# Aedes aegypti 5566474 (Uncharacterized protein)

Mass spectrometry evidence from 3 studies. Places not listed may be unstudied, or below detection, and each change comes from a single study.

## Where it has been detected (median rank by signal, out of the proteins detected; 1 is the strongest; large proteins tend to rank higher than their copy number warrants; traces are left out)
- Aag-2 cells (Aedes aegypti with Chikungunya virus) — #180 of 1300 (1 study)
- Aag-2 cells — #210 of 1400 (1 study)
- midgut — #1100 of 2900 (1 study)
- testis (Aedes aegypti with Wolbachia pipientis) — #1000 of 2400 (1 study)

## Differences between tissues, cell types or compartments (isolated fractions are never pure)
- early embryo vs testis [Aedes aegypti]: 7.2x lower (n=3)